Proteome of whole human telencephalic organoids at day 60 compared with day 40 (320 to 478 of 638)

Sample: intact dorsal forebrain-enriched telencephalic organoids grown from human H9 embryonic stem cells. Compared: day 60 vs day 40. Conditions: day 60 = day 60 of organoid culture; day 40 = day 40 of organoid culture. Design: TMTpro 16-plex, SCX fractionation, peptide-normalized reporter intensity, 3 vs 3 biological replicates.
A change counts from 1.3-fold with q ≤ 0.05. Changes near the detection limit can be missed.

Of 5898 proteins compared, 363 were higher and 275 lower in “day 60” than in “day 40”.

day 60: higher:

| symbol | protein | fold change | replicates agreeing | q |
| --- | --- | --- | --- | --- |
| CAMK4 | Calcium/calmodulin-dependent protein kinase type IV | 1.5-fold | 3/3 | 0.005 |
| PVR | Poliovirus receptor | 1.5-fold | 3/3 | 0.004 |
| ARHGAP21 | Rho GTPase-activating protein 21 | 1.5-fold | 3/3 | 0.009 |
| LRRC17 | Leucine-rich repeat-containing protein 17 | 1.5-fold | 3/3 | 0.01 |
| AKAP7 | A-kinase anchor protein 7 isoform gamma | 1.4-fold | 3/3 | 0.04 |
| PPP2R5B | Serine/threonine-protein phosphatase 2A 56 kDa regulatory subunit beta isoform | 1.4-fold | 3/3 | 0.007 |
| NIPSNAP3A | Protein NipSnap homolog 3A | 1.4-fold | 3/3 | 0.003 |
| NDUFS7 | NADH dehydrogenase [ubiquinone] iron-sulfur protein 7, mitochondrial | 1.4-fold | 3/3 | 0.006 |
| NDUFS4 | NADH dehydrogenase [ubiquinone] iron-sulfur protein 4, mitochondrial | 1.4-fold | 3/3 | 0.003 |
| CRYM | Ketimine reductase mu-crystallin | 1.4-fold | 3/3 | 0.03 |
| NIPSNAP3B | Protein NipSnap homolog 3B | 1.4-fold | 3/3 | 0.008 |
| PCYT1B | Choline-phosphate cytidylyltransferase B | 1.4-fold | 3/3 | 0.02 |
| PSD3 | PH and SEC7 domain-containing protein 3 | 1.4-fold | 3/3 | 0.007 |
| DMTN | Dematin | 1.4-fold | 3/3 | 0.02 |
| AGAP3 | Arf-GAP with GTPase, ANK repeat and PH domain-containing protein 3 | 1.4-fold | 3/3 | 0.01 |
| HPCAL4 | Hippocalcin-like protein 4 | 1.4-fold | 3/3 | 0.01 |
| NTM | Neurotrimin | 1.4-fold | 3/3 | 0.03 |
| PRRT2 | Proline-rich transmembrane protein 2 | 1.4-fold | 3/3 | 0.02 |
| GDI1 | Rab GDP dissociation inhibitor alpha | 1.4-fold | 3/3 | 0.007 |
| TMEM35A | Novel acetylcholine receptor chaperone | 1.4-fold | 3/3 | 0.01 |
| FAM177A1 | Protein FAM177A1 | 1.4-fold | 3/3 | 0.005 |
| COA5 | Cytochrome c oxidase assembly factor 5 | 1.4-fold | 3/3 | 0.03 |
| NDUFS8 | NADH dehydrogenase [ubiquinone] iron-sulfur protein 8, mitochondrial | 1.4-fold | 3/3 | 0.003 |
| SNCA | Alpha-synuclein | 1.4-fold | 3/3 | 0.03 |
| SOX4 | Transcription factor SOX-4 | 1.4-fold | 3/3 | 0.02 |
| NFIA | Nuclear factor 1 A-type | 1.4-fold | 3/3 | 0.007 |
| TBR1 | T-box brain protein 1 | 1.4-fold | 3/3 | 0.005 |
| ACOT9 | Acyl-coenzyme A thioesterase 9, mitochondrial | 1.4-fold | 3/3 | 0.008 |
| LPL | Lipoprotein lipase | 1.4-fold | 3/3 | 0.006 |
| ATP1A3 | Sodium/potassium-transporting ATPase subunit alpha-3 | 1.4-fold | 3/3 | 0.01 |
| FASTKD5 | FAST kinase domain-containing protein 5, mitochondrial | 1.4-fold | 3/3 | 0.005 |
| RAP2A | Ras-related protein Rap-2a | 1.4-fold | 3/3 | 0.007 |
| NDUFB3 | NADH dehydrogenase [ubiquinone] 1 beta subcomplex subunit 3 | 1.4-fold | 3/3 | 0.006 |
| SETD7 | Histone-lysine N-methyltransferase SETD7 | 1.4-fold | 3/3 | 0.004 |
| MVD | Diphosphomevalonate decarboxylase | 1.4-fold | 3/3 | 0.004 |
| CORO1C | Coronin-1C | 1.4-fold | 3/3 | 0.004 |
| KBTBD11 | Kelch repeat and BTB domain-containing protein 11 | 1.4-fold | 3/3 | 0.006 |
| CD81 | CD81 antigen | 1.4-fold | 3/3 | 0.003 |
| CORO7 | Coronin-7 | 1.4-fold | 3/3 | 0.004 |
| KIAA0513 | Uncharacterized protein KIAA0513 | 1.4-fold | 3/3 | 0.004 |
| SCRN1 | Secernin-1 | 1.4-fold | 3/3 | 0.006 |
| RAB12 | Ras-related protein Rab-12 | 1.4-fold | 3/3 | 0.003 |
| CPNE3 | Copine-3 | 1.4-fold | 3/3 | 0.008 |
| GPD1 | Glycerol-3-phosphate dehydrogenase [NAD(+)], cytoplasmic | 1.4-fold | 3/3 | 0.006 |
| ELAVL3 | ELAV-like protein 3 | 1.4-fold | 3/3 | 0.01 |
| FAM124A | Protein FAM124A | 1.4-fold | 3/3 | 0.01 |
| ARHGAP23 | Rho GTPase-activating protein 23 | 1.4-fold | 3/3 | 0.01 |
| GAS7 | Growth arrest-specific protein 7 | 1.4-fold | 3/3 | 0.02 |
| TMLHE | Trimethyllysine dioxygenase, mitochondrial | 1.4-fold | 3/3 | 0.004 |
| ANK2 | Ankyrin-2 | 1.4-fold | 3/3 | 0.01 |
| MAPT | Microtubule-associated protein tau | 1.4-fold | 3/3 | 0.05 |
| SATB2 | DNA-binding protein SATB2 | 1.4-fold | 3/3 | 0.01 |
| GAREM1 | GRB2-associated and regulator of MAPK protein 1 | 1.4-fold | 3/3 | 0.003 |
| ATP1A2 | Sodium/potassium-transporting ATPase subunit alpha-2 | 1.4-fold | 3/3 | 0.02 |
| GRIA2 | Glutamate receptor 2 | 1.4-fold | 3/3 | 0.04 |
| PHF24 | PHD finger protein 24 | 1.4-fold | 3/3 | 0.006 |
| ACOX1 | Peroxisomal acyl-coenzyme A oxidase 1 | 1.4-fold | 3/3 | 0.006 |
| GCA | Grancalcin | 1.4-fold | 3/3 | 0.003 |
| ABHD6 | Monoacylglycerol lipase ABHD6 | 1.4-fold | 3/3 | 0.003 |
| RAB4B | Ras-related protein Rab-4B | 1.4-fold | 3/3 | 0.01 |
| PCYT2 | Ethanolamine-phosphate cytidylyltransferase | 1.4-fold | 3/3 | 0.01 |
| CBS | Cystathionine beta-synthase-like protein | 1.4-fold | 3/3 | 0.003 |
| TNR | Tenascin-R | 1.4-fold | 3/3 | 0.05 |
| MGST3 | Glutathione S-transferase 3, mitochondrial | 1.4-fold | 3/3 | 0.003 |
| KIF5C | Kinesin heavy chain isoform 5C | 1.4-fold | 3/3 | 0.007 |
| GNA11 | Guanine nucleotide-binding protein subunit alpha-11 | 1.4-fold | 3/3 | 0.005 |
| RAB33A | Ras-related protein Rab-33A | 1.4-fold | 3/3 | 0.01 |
| RTN1 | Reticulon-1 | 1.4-fold | 3/3 | 0.04 |
| BCL11A | BCL11 transcription factor A | 1.4-fold | 3/3 | 0.006 |
| ATP5MK | ATP synthase F(0) complex subunit k, mitochondrial | 1.4-fold | 3/3 | 0.006 |
| LY6H | Lymphocyte antigen 6H | 1.4-fold | 3/3 | 0.009 |
| UQCRC2 | Cytochrome b-c1 complex subunit 2, mitochondrial | 1.4-fold | 3/3 | 0.005 |
| ATP8A2 | Phospholipid-transporting ATPase IB | 1.4-fold | 3/3 | 0.004 |
| NCAN | Neurocan core protein | 1.4-fold | 3/3 | 0.008 |
| ATP6V1E1 | V-type proton ATPase subunit E 1 | 1.4-fold | 3/3 | 0.004 |
| ZFTA | Zinc finger translocation-associated protein | 1.4-fold | 3/3 | 0.02 |
| NDUFA11 | NADH dehydrogenase [ubiquinone] 1 alpha subcomplex subunit 11 | 1.4-fold | 3/3 | 0.01 |
| THY1 | Thy-1 membrane glycoprotein | 1.4-fold | 3/3 | 0.004 |
| EZR | Ezrin | 1.4-fold | 3/3 | 0.008 |

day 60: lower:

| gene | protein | fold change | replicates agreeing | q |
| --- | --- | --- | --- | --- |
| LBR | Delta(14)-sterol reductase LBR | 1.4-fold | 3/3 | 0.003 |
| NSD2 | Histone-lysine N-methyltransferase NSD2 | 1.4-fold | 3/3 | 0.003 |
| PHF6 | PHD finger protein 6 | 1.4-fold | 3/3 | 0.004 |
| ZMYM4 | Zinc finger MYM-type protein 4 | 1.4-fold | 3/3 | 0.003 |
| TOMM34 | Mitochondrial import receptor subunit TOM34 | 1.4-fold | 3/3 | 0.005 |
| HDGF | Hepatoma-derived growth factor | 1.4-fold | 3/3 | 0.003 |
| WIZ | Protein Wiz | 1.4-fold | 3/3 | 0.003 |
| KNSTRN | Small kinetochore-associated protein | 1.4-fold | 3/3 | 0.005 |
| MAGED1 | Melanoma-associated antigen D1 | 1.4-fold | 3/3 | 0.02 |
| FUS | RNA-binding protein FUS | 1.4-fold | 3/3 | 0.004 |
| NCAPD2 | Condensin complex subunit 1 | 1.4-fold | 3/3 | 0.005 |
| ARHGEF10 | Rho guanine nucleotide exchange factor 10 | 1.4-fold | 3/3 | 0.008 |
| EML4 | Echinoderm microtubule-associated protein-like 4 | 1.4-fold | 3/3 | 0.005 |
| CCDC8 | Coiled-coil domain-containing protein 8 | 1.4-fold | 3/3 | 0.008 |
| BRAT1 | Integrator complex assembly factor BRAT1 | 1.4-fold | 3/3 | 0.006 |
| CUX1 | Homeobox protein cut-like 1 | 1.4-fold | 3/3 | 0.006 |
| DHX32 | Putative pre-mRNA-splicing factor ATP-dependent RNA helicase DHX32 | 1.4-fold | 3/3 | 0.007 |
| RIF1 | Telomere-associated protein RIF1 | 1.4-fold | 3/3 | 0.005 |
| UBN2 | Ubinuclein-2 | 1.4-fold | 3/3 | 0.009 |
| DDX50 | ATP-dependent RNA helicase DDX50 | 1.4-fold | 3/3 | 0.006 |
| CCDC117 | Coiled-coil domain-containing protein 117 | 1.4-fold | 3/3 | 0.005 |
| DPCD | Protein DPCD | 1.4-fold | 3/3 | 0.01 |
| ZNF219 | Zinc finger protein 219 | 1.4-fold | 3/3 | 0.03 |
| PPAN | Suppressor of SWI4 1 homolog | 1.4-fold | 3/3 | 0.01 |
| ERBIN | Erbin | 1.4-fold | 3/3 | 0.01 |
| TRMT10A | tRNA methyltransferase 10 homolog A | 1.4-fold | 3/3 | 0.004 |
| PDLIM7 | PDZ and LIM domain protein 7 | 1.4-fold | 3/3 | 0.02 |
| POLE3 | DNA polymerase epsilon subunit 3 | 1.4-fold | 3/3 | 0.005 |
| CENPF | Centromere protein F | 1.4-fold | 3/3 | 0.01 |
| CDK2 | Cyclin-dependent kinase 2 | 1.4-fold | 3/3 | 0.003 |
| CHD6 | Chromodomain-helicase-DNA-binding protein 6 | 1.4-fold | 3/3 | 0.005 |
| CHRAC1 | Chromatin accessibility complex protein 1 | 1.4-fold | 3/3 | 0.004 |
| UBFD1 | Ubiquitin domain-containing protein UBFD1 | 1.4-fold | 3/3 | 0.005 |
| PCM1 | Pericentriolar material 1 protein | 1.4-fold | 3/3 | 0.01 |
| UBAP2 | Ubiquitin-associated protein 2 | 1.4-fold | 3/3 | 0.02 |
| NPM3 | Nucleoplasmin-3 | 1.4-fold | 3/3 | 0.02 |
| RCN2 | Reticulocalbin-2 | 1.4-fold | 3/3 | 0.005 |
| CDK12 | Cyclin-dependent kinase 12 | 1.3-fold | 3/3 | 0.006 |
| EIF4EBP2 | Eukaryotic translation initiation factor 4E-binding protein 2 | 1.3-fold | 3/3 | 0.02 |
| SERBP1 | SERPINE1 mRNA-binding protein 1 | 1.3-fold | 3/3 | 0.004 |
| NCAPH | Condensin complex subunit 2 | 1.3-fold | 3/3 | 0.005 |
| ADGRV1 | Adhesion G-protein coupled receptor V1 | 1.3-fold | 3/3 | 0.02 |
| PSMG1 | Proteasome assembly chaperone 1 | 1.3-fold | 3/3 | 0.007 |
| SNW1 | SNW domain-containing protein 1 | 1.3-fold | 3/3 | 0.005 |
| LHX2 | LIM/homeobox protein Lhx2 | 1.3-fold | 3/3 | 0.003 |
| NCAPD3 | Condensin-2 complex subunit D3 | 1.3-fold | 3/3 | 0.01 |
| DVL2 | Segment polarity protein dishevelled homolog DVL-2 | 1.3-fold | 3/3 | 0.005 |
| CWC15 | Spliceosome-associated protein CWC15 homolog | 1.3-fold | 3/3 | 0.005 |
| CETN2 | Centrin-2 | 1.3-fold | 3/3 | 0.003 |
| ARMC9 | LisH domain-containing protein ARMC9 | 1.3-fold | 3/3 | 0.03 |
| TIA1 | Cytotoxic granule associated RNA binding protein TIA1 | 1.3-fold | 3/3 | 0.004 |
| PMF1 | Polyamine-modulated factor 1 | 1.3-fold | 3/3 | 0.004 |
| PCNP | PEST proteolytic signal-containing nuclear protein | 1.3-fold | 3/3 | 0.006 |
| YBX2 | Y-box-binding protein 2 | 1.3-fold | 3/3 | 0.02 |
| PKM | Pyruvate kinase PKM | 1.3-fold | 3/3 | 0.01 |
| CHTOP | Chromatin target of PRMT1 protein | 1.3-fold | 3/3 | 0.005 |
| CWF19L2 | CWF19-like protein 2 | 1.3-fold | 3/3 | 0.01 |
| ATXN7L3B | Ataxin-7-like protein 3B | 1.3-fold | 3/3 | 0.02 |
| RPL29 | Large ribosomal subunit protein eL29 | 1.3-fold | 3/3 | 0.006 |
| BOD1 | Biorientation of chromosomes in cell division protein 1 | 1.3-fold | 3/3 | 0.007 |
| SET | Protein SET | 1.3-fold | 3/3 | 0.004 |
| SCAF11 | Protein SCAF11 | 1.3-fold | 3/3 | 0.005 |
| ADAM17 | Disintegrin and metalloproteinase domain-containing protein 17 | 1.3-fold | 3/3 | 0.009 |
| MBIP | MAP3K12-binding inhibitory protein 1 | 1.3-fold | 3/3 | 0.007 |
| KIF20A | Kinesin-like protein KIF20A | 1.3-fold | 3/3 | 0.01 |
| PLEKHG1 | Pleckstrin homology domain-containing family G member 1 | 1.3-fold | 3/3 | 0.03 |
| CHN1 | N-chimaerin | 1.3-fold | 3/3 | 0.006 |
| WBP4 | WW domain-binding protein 4 | 1.3-fold | 3/3 | 0.004 |
| MSANTD2 | Myb/SANT-like DNA-binding domain-containing protein 2 | 1.3-fold | 3/3 | 0.006 |
| KIF2C | Kinesin-like protein KIF2C | 1.3-fold | 3/3 | 0.009 |
| ZNF326 | DBIRD complex subunit ZNF326 | 1.3-fold | 3/3 | 0.01 |
| SDF4 | 45 kDa calcium-binding protein | 1.3-fold | 3/3 | 0.006 |
| RCN1 | Reticulocalbin-1 | 1.3-fold | 3/3 | 0.003 |
| CUSTOS | Protein CUSTOS | 1.3-fold | 3/3 | 0.02 |
| KPNA2 | Importin subunit alpha-1 | 1.3-fold | 3/3 | 0.008 |
| KNOP1 | Lysine-rich nucleolar protein 1 | 1.3-fold | 3/3 | 0.009 |
| ZMYM3 | Zinc finger MYM-type protein 3 | 1.3-fold | 3/3 | 0.003 |
| BAZ1A | Bromodomain adjacent to zinc finger domain protein 1A | 1.3-fold | 3/3 | 0.01 |
| SMC2 | Structural maintenance of chromosomes protein 2 | 1.3-fold | 3/3 | 0.007 |
| CGGBP1 | CGG triplet repeat-binding protein 1 | 1.3-fold | 3/3 | 0.007 |